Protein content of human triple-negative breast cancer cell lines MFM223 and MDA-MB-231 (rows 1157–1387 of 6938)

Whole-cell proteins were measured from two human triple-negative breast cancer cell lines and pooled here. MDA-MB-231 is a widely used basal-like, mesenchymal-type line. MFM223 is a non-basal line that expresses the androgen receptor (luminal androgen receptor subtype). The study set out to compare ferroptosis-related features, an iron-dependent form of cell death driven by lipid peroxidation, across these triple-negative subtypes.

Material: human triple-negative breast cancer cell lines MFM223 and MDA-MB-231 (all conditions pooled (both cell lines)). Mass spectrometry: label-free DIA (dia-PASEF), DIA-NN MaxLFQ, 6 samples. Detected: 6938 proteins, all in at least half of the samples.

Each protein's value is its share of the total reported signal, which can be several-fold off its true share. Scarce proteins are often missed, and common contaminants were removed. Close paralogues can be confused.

Rank,Gene,Protein name,Share (%),Found in
1157,LCP1,Plastin-2,0.013,6/6
1158,TRMT10C,tRNA methyltransferase 10 homolog C,0.013,6/6
1159,AKR7A2,Aflatoxin B1 aldehyde reductase member 2,0.013,6/6
1160,RPA2,Replication protein A 32 kDa subunit,0.013,6/6
1161,ARFGAP1,ADP-ribosylation factor GTPase-activating protein 1,0.013,6/6
1162,PRC1,Protein regulator of cytokinesis 1,0.013,6/6
1163,PTBP3,Polypyrimidine tract-binding protein 3,0.013,6/6
1164,BLVRB,Flavin reductase (NADPH),0.013,6/6
1165,CAP2,Adenylyl cyclase-associated protein 2,0.013,6/6
1166,MTCH1,Mitochondrial carrier homolog 1,0.012,6/6
1167,YTHDF3,YTH domain-containing family protein 3,0.012,6/6
1168,MRPS27,Small ribosomal subunit protein mS27,0.012,6/6
1169,SMC1A,Structural maintenance of chromosomes protein 1A,0.012,6/6
1170,PSPH,Phosphoserine phosphatase,0.012,6/6
1171,HMGCS1,"Hydroxymethylglutaryl-CoA synthase, cytoplasmic",0.012,6/6
1172,SNX17,Sorting nexin-17,0.012,6/6
1173,SELENBP1,Methanethiol oxidase,0.012,6/6
1174,MAP1B,Microtubule-associated protein 1B,0.012,6/6
1175,SFXN3,Sideroflexin-3,0.012,6/6
1176,PACSIN2,Protein kinase C and casein kinase substrate in neurons protein 2,0.012,6/6
1177,TRRAP,Transformation/transcription domain-associated protein,0.012,6/6
1178,BOLA2,BolA-like protein 2,0.012,6/6
1179,TMEM33,Transmembrane protein 33,0.012,6/6
1180,NAPA,Alpha-soluble NSF attachment protein,0.012,6/6
1181,SEC62,Translocation protein SEC62,0.012,6/6
1182,GRHPR,Glyoxylate reductase/hydroxypyruvate reductase,0.012,6/6
1183,PPP2R5D,Serine/threonine-protein phosphatase 2A 56 kDa regulatory subunit delta isoform,0.012,6/6
1184,SEPTIN11,Septin-11,0.012,6/6
1185,DNAJB1,DnaJ homolog subfamily B member 1,0.012,6/6
1186,KPNA4,Importin subunit alpha-3,0.012,6/6
1187,ARFIP1,Arfaptin-1,0.012,6/6
1188,MAPK1,Mitogen-activated protein kinase 1,0.012,6/6
1189,ACTR1A,Alpha-centractin,0.012,6/6
1190,RBM12,RNA-binding protein 12,0.012,6/6
1191,PRPF31,U4/U6 small nuclear ribonucleoprotein Prp31,0.012,6/6
1192,FAM83H,Protein FAM83H,0.012,6/6
1193,UGP2,UTP--glucose-1-phosphate uridylyltransferase,0.012,6/6
1194,RAB32,Ras-related protein Rab-32,0.012,6/6
1195,POM121C,Nuclear envelope pore membrane protein POM 121C,0.012,6/6
1196,F3,Tissue factor,0.012,3/6
1197,APEH,Acylamino-acid-releasing enzyme,0.012,6/6
1198,CPSF7,Cleavage and polyadenylation specificity factor subunit 7,0.012,6/6
1199,MAPK14,Mitogen-activated protein kinase 14,0.012,6/6
1200,PHF8,Histone lysine demethylase PHF8,0.012,6/6
1201,PBK,Lymphokine-activated killer T-cell-originated protein kinase,0.012,6/6
1202,AP2S1,AP-2 complex subunit sigma,0.012,6/6
1203,SUCLG2,"Succinate--CoA ligase [GDP-forming] subunit beta, mitochondrial",0.012,6/6
1204,GFUS,GDP-L-fucose synthase,0.012,6/6
1205,SUGP2,SURP and G-patch domain-containing protein 2,0.012,6/6
1206,POLA1,DNA polymerase alpha catalytic subunit,0.012,6/6
1207,BPNT1,"3'(2'),5'-bisphosphate nucleotidase 1",0.012,6/6
1208,IDE,Insulin-degrading enzyme,0.012,6/6
1209,LTA4H,Leukotriene A-4 hydrolase,0.012,6/6
1210,GNAI2,Guanine nucleotide-binding protein G(i) subunit alpha-2,0.012,6/6
1211,GBE1,"1,4-alpha-glucan-branching enzyme",0.012,6/6
1212,RALA,Ras-related protein Ral-A,0.012,6/6
1213,ZFTRAF1,Zinc finger TRAF-type-containing protein 1,0.012,6/6
1214,KIFBP,KIF-binding protein,0.012,6/6
1215,UBR4,E3 ubiquitin-protein ligase UBR4,0.012,6/6
1216,WBP11,WW domain-binding protein 11,0.012,6/6
1217,SNX3,Sorting nexin-3,0.012,6/6
1218,PSMD8,26S proteasome non-ATPase regulatory subunit 8,0.012,6/6
1219,NIT2,Omega-amidase NIT2,0.012,6/6
1220,ISOC1,Isochorismatase domain-containing protein 1,0.012,6/6
1221,EMG1,Ribosomal RNA small subunit methyltransferase NEP1,0.012,6/6
1222,MESD,LRP chaperone MESD,0.012,6/6
1223,MKI67,Proliferation marker protein Ki-67,0.012,6/6
1224,PARN,Poly(A)-specific ribonuclease PARN,0.012,6/6
1225,HMGB2,High mobility group protein B2,0.012,6/6
1226,CLTA,Clathrin light chain A,0.012,6/6
1227,PAWR,PRKC apoptosis WT1 regulator protein,0.012,6/6
1228,PDE12,"2',5'-phosphodiesterase 12",0.012,6/6
1229,APTX,Aprataxin,0.012,6/6
1230,TOP2B,DNA topoisomerase 2-beta,0.012,6/6
1231,DDAH1,"N(G),N(G)-dimethylarginine dimethylaminohydrolase 1",0.012,6/6
1232,ECHS1,"Enoyl-CoA hydratase, mitochondrial",0.012,6/6
1233,AP1B1,AP-1 complex subunit beta-1,0.012,6/6
1234,DNPEP,Aspartyl aminopeptidase,0.012,6/6
1235,PRPF8,Pre-mRNA-processing-splicing factor 8,0.012,6/6
1236,DNMT1,DNA (cytosine-5)-methyltransferase 1,0.012,6/6
1237,CNPY4,Protein canopy homolog 4,0.012,6/6
1238,UBR7,Putative E3 ubiquitin-protein ligase UBR7,0.012,6/6
1239,HECTD1,E3 ubiquitin-protein ligase HECTD1,0.012,6/6
1240,OGT,UDP-N-acetylglucosamine--peptide N-acetylglucosaminyltransferase 110 kDa subunit,0.012,6/6
1241,SSRP1,FACT complex subunit SSRP1,0.012,6/6
1242,IFI16,Gamma-interferon-inducible protein 16,0.012,6/6
1243,SMC2,Structural maintenance of chromosomes protein 2,0.012,6/6
1244,EBNA1BP2,Probable rRNA-processing protein EBP2,0.012,6/6
1245,CMAS,N-acylneuraminate cytidylyltransferase,0.012,6/6
1246,MACROD1,ADP-ribose glycohydrolase MACROD1,0.012,6/6
1247,TUBB3,Tubulin beta-3 chain,0.011,6/6
1248,VKORC1,Vitamin K epoxide reductase complex subunit 1,0.011,6/6
1249,PLOD3,Multifunctional procollagen lysine hydroxylase and glycosyltransferase LH3,0.011,6/6
1250,PSMA2,Proteasome subunit alpha type-2,0.011,6/6
1251,OCIAD2,OCIA domain-containing protein 2,0.011,6/6
1252,NPLOC4,Nuclear protein localization protein 4 homolog,0.011,6/6
1253,RECQL,ATP-dependent DNA helicase Q1,0.011,6/6
1254,CAMK2G,Calcium/calmodulin-dependent protein kinase type II subunit gamma,0.011,6/6
1255,CALB2,Calretinin,0.011,4/6
1256,SLC39A1,Zinc transporter ZIP1,0.011,6/6
1257,HSD17B12,Very-long-chain 3-oxoacyl-CoA reductase,0.011,6/6
1258,NAGK,N-acetyl-D-glucosamine kinase,0.011,6/6
1259,GGCT,Gamma-glutamylcyclotransferase,0.011,6/6
1260,UBA2,SUMO-activating enzyme subunit 2,0.011,6/6
1261,BAG2,BAG family molecular chaperone regulator 2,0.011,3/6
1262,RAB25,Ras-related protein Rab-25,0.011,3/6
1263,MAP2K3,Dual specificity mitogen-activated protein kinase kinase 3,0.011,6/6
1264,HTATIP2,Protein HTATIP2,0.011,6/6
1265,HAT1,Histone acetyltransferase type B catalytic subunit,0.011,6/6
1266,AP3M1,AP-3 complex subunit mu-1,0.011,6/6
1267,RAVER1,Ribonucleoprotein PTB-binding 1,0.011,6/6
1268,RAB34,Ras-related protein Rab-34,0.011,6/6
1269,PPP3R1,Calcineurin subunit B type 1,0.011,6/6
1270,DHRS7B,Dehydrogenase/reductase SDR family member 7B,0.011,6/6
1271,CIAPIN1,Anamorsin,0.011,6/6
1272,PSMB1,Proteasome subunit beta type-1,0.011,6/6
1273,LAMB3,Laminin subunit beta-3,0.011,6/6
1274,SMC3,Structural maintenance of chromosomes protein 3,0.011,6/6
1275,BASP1,Brain acid soluble protein 1,0.011,6/6
1276,ASH2L,Set1/Ash2 histone methyltransferase complex subunit ASH2,0.011,6/6
1277,B2M,Beta-2-microglobulin,0.011,6/6
1278,AIFM1,"Apoptosis-inducing factor 1, mitochondrial",0.011,6/6
1279,TBRG4,FAST kinase domain-containing protein 4,0.011,6/6
1280,AP3B1,AP-3 complex subunit beta-1,0.011,6/6
1281,RAB8A,Ras-related protein Rab-8A,0.011,6/6
1282,COPS5,COP9 signalosome complex subunit 5,0.011,6/6
1283,EGFR,Epidermal growth factor receptor,0.011,3/6
1284,SNW1,SNW domain-containing protein 1,0.011,6/6
1285,HSPBP1,Hsp70-binding protein 1,0.011,6/6
1286,SLAIN2,SLAIN motif-containing protein 2,0.011,6/6
1287,NAV2,Neuron navigator 2,0.011,6/6
1288,PRPS1,Ribose-phosphate pyrophosphokinase 1,0.011,6/6
1289,PRNP,Major prion protein,0.011,6/6
1290,DNAJA2,DnaJ homolog subfamily A member 2,0.011,6/6
1291,USP7,Ubiquitin carboxyl-terminal hydrolase 7,0.011,6/6
1292,MANF,Mesencephalic astrocyte-derived neurotrophic factor,0.011,6/6
1293,ACOT8,Acyl-coenzyme A thioesterase 8,0.011,6/6
1294,PDXK,Pyridoxal kinase,0.011,6/6
1295,RPA3,Replication protein A 14 kDa subunit,0.011,6/6
1296,CNPY2,Protein canopy homolog 2,0.011,6/6
1297,GEMIN4,Gem-associated protein 4,0.011,6/6
1298,LSM4,U6 snRNA-associated Sm-like protein LSm4,0.011,6/6
1299,RBM10,RNA-binding protein 10,0.011,6/6
1300,SH3GLB1,Endophilin-B1,0.011,6/6
1301,CDKN2AIP,CDKN2A-interacting protein,0.011,6/6
1302,ARPC5L,Actin-related protein 2/3 complex subunit 5-like protein,0.011,6/6
1303,AK4,"Adenylate kinase 4, mitochondrial",0.011,6/6
1304,NENF,Neudesin,0.011,6/6
1305,APPL1,DCC-interacting protein 13-alpha,0.011,6/6
1306,CSNK2A1,Casein kinase II subunit alpha,0.011,6/6
1307,RAB9A,Ras-related protein Rab-9A,0.011,6/6
1308,LARP7,La-related protein 7,0.011,6/6
1309,H1-0,Histone H1.0,0.011,6/6
1310,NUDCD1,NudC domain-containing protein 1,0.011,6/6
1311,LYPLA1,Acyl-protein thioesterase 1,0.011,6/6
1312,NAP1L1,Nucleosome assembly protein 1-like 1,0.011,6/6
1313,VPS29,Vacuolar protein sorting-associated protein 29,0.011,6/6
1314,SRPK1,SRSF protein kinase 1,0.011,6/6
1315,NEMF,Ribosome quality control complex subunit NEMF,0.011,6/6
1316,LAD1,Ladinin-1,0.011,3/6
1317,GALNT2,Polypeptide N-acetylgalactosaminyltransferase 2,0.011,6/6
1318,MRPL43,Large ribosomal subunit protein mL43,0.011,6/6
1319,CLPTM1,Putative lipid scramblase CLPTM1,0.011,6/6
1320,OPA1,"Dynamin-like GTPase OPA1, mitochondrial",0.011,6/6
1321,MRPL21,Large ribosomal subunit protein bL21m,0.011,6/6
1322,TJP2,Tight junction protein 2,0.011,6/6
1323,CSNK1A1,Casein kinase I isoform alpha,0.011,6/6
1324,SYNM,Synemin,0.011,6/6
1325,YLPM1,YLP motif-containing protein 1,0.011,6/6
1326,GAPVD1,GTPase-activating protein and VPS9 domain-containing protein 1,0.011,6/6
1327,DDX47,Probable ATP-dependent RNA helicase DDX47,0.011,6/6
1328,HGS,Hepatocyte growth factor-regulated tyrosine kinase substrate,0.011,6/6
1329,SEC16A,Protein transport protein Sec16A,0.011,6/6
1330,MRI1,Methylthioribose-1-phosphate isomerase,0.011,6/6
1331,PPP4C,Serine/threonine-protein phosphatase 4 catalytic subunit,0.01,6/6
1332,MACF1,"Microtubule-actin cross-linking factor 1, isoforms 1/2/3/4/5",0.01,6/6
1333,RPLP2,Large ribosomal subunit protein P2,0.01,6/6
1334,NUP98,Nuclear pore complex protein Nup98-Nup96,0.01,6/6
1335,GTF2F2,General transcription factor IIF subunit 2,0.01,6/6
1336,PPM1G,Protein phosphatase 1G,0.01,6/6
1337,BYSL,Bystin,0.01,6/6
1338,MOGS,Mannosyl-oligosaccharide glucosidase,0.01,6/6
1339,GALK1,Galactokinase,0.01,6/6
1340,LARP4,La-related protein 4,0.01,6/6
1341,RPS23,Small ribosomal subunit protein uS12,0.01,6/6
1342,BAG3,BAG family molecular chaperone regulator 3,0.01,6/6
1343,CLINT1,Clathrin interactor 1,0.01,6/6
1344,PDS5B,Sister chromatid cohesion protein PDS5 homolog B,0.01,6/6
1345,XPNPEP1,Xaa-Pro aminopeptidase 1,0.01,6/6
1346,IPO9,Importin-9,0.01,6/6
1347,RUFY1,RUN and FYVE domain-containing protein 1,0.01,6/6
1348,TRIP13,Pachytene checkpoint protein 2 homolog,0.01,6/6
1349,FKBP10,Peptidyl-prolyl cis-trans isomerase FKBP10,0.01,3/6
1350,SLC6A9,Sodium- and chloride-dependent glycine transporter 1,0.01,6/6
1351,SNRPB2,U2 small nuclear ribonucleoprotein B'',0.01,6/6
1352,GNPNAT1,Glucosamine 6-phosphate N-acetyltransferase,0.01,6/6
1353,TXLNA,Alpha-taxilin,0.01,6/6
1354,GALNT7,N-acetylgalactosaminyltransferase 7,0.01,6/6
1355,ATP6V1E1,V-type proton ATPase subunit E 1,0.01,6/6
1356,ALDH16A1,Aldehyde dehydrogenase family 16 member A1,0.01,6/6
1357,CKS1B,Cyclin-dependent kinases regulatory subunit 1,0.01,6/6
1358,MRPL18,Large ribosomal subunit protein uL18m,0.01,6/6
1359,SEC22B,Vesicle-trafficking protein SEC22b,0.01,6/6
1360,FUT8,"Alpha-(1,6)-fucosyltransferase",0.01,6/6
1361,SON,Protein SON,0.01,6/6
1362,NUP133,Nuclear pore complex protein Nup133,0.01,6/6
1363,ARHGDIB,Rho GDP-dissociation inhibitor 2,0.01,6/6
1364,PLAA,Phospholipase A-2-activating protein,0.01,6/6
1365,RFC5,Replication factor C subunit 5,0.01,6/6
1366,STXBP2,Syntaxin-binding protein 2,0.01,6/6
1367,NOLC1,Nucleolar and coiled-body phosphoprotein 1,0.01,6/6
1368,AP1M1,AP-1 complex subunit mu-1,0.01,6/6
1369,NDUFS3,"NADH dehydrogenase [ubiquinone] iron-sulfur protein 3, mitochondrial",0.01,6/6
1370,PSAT1,Phosphoserine aminotransferase,0.01,3/6
1371,DRG2,Developmentally-regulated GTP-binding protein 2,0.01,6/6
1372,IMPDH1,Inosine-5'-monophosphate dehydrogenase 1,0.01,6/6
1373,RELA,Transcription factor p65,0.01,6/6
1374,APLP2,Amyloid beta precursor like protein 2,0.01,6/6
1375,NUP205,Nuclear pore complex protein Nup205,0.01,6/6
1376,HMOX2,Heme oxygenase 2,0.01,6/6
1377,PPCS,Phosphopantothenate--cysteine ligase,0.01,6/6
1378,SRXN1,Sulfiredoxin-1,0.01,6/6
1379,PDXDC1,Pyridoxal-dependent decarboxylase domain-containing protein 1,0.01,6/6
1380,SERPINB1,Leukocyte elastase inhibitor,0.01,6/6
1381,ACADVL,"Very long-chain specific acyl-CoA dehydrogenase, mitochondrial",0.0099,6/6
1382,AFG3L2,Mitochondrial inner membrane m-AAA protease component AFG3L2,0.0099,6/6
1383,NDUFB8,"NADH dehydrogenase [ubiquinone] 1 beta subcomplex subunit 8, mitochondrial",0.0099,6/6
1384,CDC123,Translation initiation factor eIF2 assembly protein,0.0099,6/6
1385,DNAJB12,DnaJ homolog subfamily B member 12,0.0099,6/6
1386,MAT2B,Methionine adenosyltransferase 2 subunit beta,0.0099,6/6
1387,CDH1,Cadherin-1,0.0099,3/6